# 2,5-Dihydroxybenzaldehyde

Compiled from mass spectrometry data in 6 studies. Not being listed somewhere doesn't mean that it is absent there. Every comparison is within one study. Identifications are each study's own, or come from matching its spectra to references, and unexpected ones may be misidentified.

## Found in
- fruit (Eriobotrya japonica): 1 study
- urine (Homo sapiens): 1 study
- feces (Homo sapiens): 1 study
- blood plasma (Homo sapiens): 1 study
- fruit (Prunus armeniaca): 1 study

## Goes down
- phloem of green ash (Fraxinus pennsylvanica) trees infested by emerald ash borer, sampled in a natural forest; infested gallery phloem vs adjacent uninfested phloem: 3.4× (n=4)